Oryza sativa Os05g0105100 – Os05g0105100 protein

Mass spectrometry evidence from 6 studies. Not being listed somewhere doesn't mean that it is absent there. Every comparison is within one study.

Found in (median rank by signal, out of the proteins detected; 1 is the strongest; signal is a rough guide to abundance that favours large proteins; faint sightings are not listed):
* seed [#1300 of 6000 (1 study)]
* shoot (Oryza sativa with Rhizoctonia solani) [#1800 of 4300 (1 study)]
* shoot [#1900 of 4300 (1 study)]
* leaf [#3100 of 7700 (4 studies, 1100 to 6800)]
* seedling [#2400 of 4200 (1 study)]

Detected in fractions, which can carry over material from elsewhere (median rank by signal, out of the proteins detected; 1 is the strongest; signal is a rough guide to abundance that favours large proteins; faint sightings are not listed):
* shoot, extracellular vesicles [#960 of 3900 (1 study)]

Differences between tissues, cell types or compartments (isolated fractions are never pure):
* seed vs leaf, in Oryza sativa: 2.2x higher (n=3)